== Hordeum vulgare A0A287Q3Z2 (Nascent polypeptide-associated complex subunit beta) ==

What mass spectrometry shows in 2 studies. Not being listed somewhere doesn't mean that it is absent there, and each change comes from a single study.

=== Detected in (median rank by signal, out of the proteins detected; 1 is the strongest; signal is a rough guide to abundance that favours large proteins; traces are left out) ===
  root tip: no. 1300 of 3900 (1 study)
  shoot: no. 1100 of 1800 (1 study)
  root: no. 1300 of 1900 (1 study)